== Rattus norvegicus Lars1 (Leucine--tRNA ligase, cytoplasmic) ==

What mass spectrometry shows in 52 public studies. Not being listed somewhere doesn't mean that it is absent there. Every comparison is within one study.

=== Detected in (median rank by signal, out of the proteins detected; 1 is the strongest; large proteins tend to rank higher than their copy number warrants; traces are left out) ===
• INS-1 cells  no. 240 of 5000 (1 study)
• cortical neurons  no. 290 of 4700 (1 study)
• RCS cells  no. 290 of 3400 (1 study)
• cardiomyocyte-neuron co-culture  no. 250 of 2500 (1 study)
• cardiac fibroblasts  no. 310 of 2800 (1 study)
• INS-1E cells  no. 490 of 6300 (2 studies, 220 to 760)
• astrocytes  no. 400 of 3700 (1 study)
• PC12 cells  no. 510 of 3900 (1 study)
• spinal cord  no. 680 of 6700 (2 studies, 590 to 760)
• NR8383 cells  no. 750 of 6000 (1 study)
• prostate  no. 630 of 3900 (1 study)
• bone marrow mesenchymal stromal cells  no. 1300 of 7300 (1 study)
• cultured neuronal cells  no. 1200 of 6300 (1 study)
• submandibular gland  no. 1000 of 4700 (1 study)
• frontal cortex  no. 1200 of 5800 (2 studies, 560 to 1900)
• lung  no. 1500 of 7600 (2 studies, 1400 to 1600)
• ovary  no. 830 of 2400 (1 study)
• trigeminal ganglion  no. 1200 of 4800 (1 study)
• cerebral cortex  no. 1100 of 3900 (1 study)
• liver  no. 1100 of 3600 (6 studies, 440 to 1700)
• kidney  no. 1700 of 7300 (3 studies, 1300 to 1800)
• medial amygdala  no. 1400 of 4500 (1 study)
• nucleus accumbens  no. 1600 of 5900 (2 studies, 1300 to 1800)
• hippocampus  no. 1400 of 4600 (8 studies, middle half 1100 to 1800)
• medial prefrontal cortex  no. 1500 of 4500 (1 study)
• brain  no. 1400 of 3900 (3 studies, 1200 to 2700)
• testis  no. 1600 of 4400 (2 studies, 1300 to 1800)
• neocortex  no. 1400 of 3300 (1 study)
• cerebellar white matter  no. 1700 of 4900 (1 study)
• skeletal muscle  no. 1400 of 3400 (1 study)
• cerebellum molecular layer  no. 1700 of 5100 (1 study)
• primary hepatocytes  no. 1400 of 2200 (1 study)
• heart  no. 2100 of 4500 (4 studies, 960 to 2900)
• heart left ventricle  no. 2100 of 3900 (1 study)
• atrial cardiomyocytes  no. 2500 of 4400 (1 study)
• glomerulus  no. 3000 of 6200 (1 study)
• kidney tubules  no. 3200 of 5900 (1 study)

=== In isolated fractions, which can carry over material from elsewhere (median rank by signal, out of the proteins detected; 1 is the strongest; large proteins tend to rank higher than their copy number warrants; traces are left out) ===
• INS-1E cells, cytoplasm  no. 330 of 6800 (1 study)
• frontal cortex, synaptosomes  no. 730 of 6700 (1 study)
• liver, microsomes  no. 1100 of 5400 (1 study)
• INS-1E cells, membranes  no. 2100 of 9300 (1 study)

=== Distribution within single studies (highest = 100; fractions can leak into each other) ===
• fractions of INS-1E cells: cytoplasm 100, whole 31, membranes 8, nucleus 3

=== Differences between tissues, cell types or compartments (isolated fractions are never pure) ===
• femoral bone tissue of rats; defect callus with scaffold vs contralateral bone, diabetic rats, 21 days: 1.7× lower (n=4)
• Rattus norvegicus INS-1E cells; cytoplasm vs total lysate: 2.4× higher (n=3)
• Rattus norvegicus INS-1E cells; membrane fraction vs total lysate: 4.7× lower (n=3)
• Rattus norvegicus INS-1E cells; nucleus vs total lysate: 11× lower (n=3)